## Cavia porcellus Lbr (Tudor domain-containing protein) [A0A286XBW0]

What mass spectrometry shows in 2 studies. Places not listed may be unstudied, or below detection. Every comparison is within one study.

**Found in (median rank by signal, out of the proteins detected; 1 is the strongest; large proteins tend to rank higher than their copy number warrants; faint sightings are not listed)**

* choroid: no. 1300 of 6700 (1 study)
* sclera: no. 3000 of 6100 (1 study)
* retina: no. 4000 of 6600 (1 study)

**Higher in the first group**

* aortic constriction plus isoproterenol heart failure vs sham control [left ventricle free wall of guinea pig hearts]: 1.4× (n=4)